**leucine--tRNA ligase (PF3D7_0622800), Plasmodium falciparum**

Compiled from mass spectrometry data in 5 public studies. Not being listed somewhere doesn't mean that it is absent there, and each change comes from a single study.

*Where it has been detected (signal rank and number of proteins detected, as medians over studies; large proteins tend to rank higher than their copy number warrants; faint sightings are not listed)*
- stage V gametocytes  no. 480 of 2300 (1 study)
- cultured cells  no. 640 of 3800 (2 studies, 560 to 710)
- asexual blood stage (Plasmodium falciparum with Homo sapiens)  no. 800 of 5900 (1 study)
- gametocytes  no. 1800 of 4300 (1 study)
- cultured cells (Plasmodium falciparum with Homo sapiens)  no. 1500 of 2500 (1 study)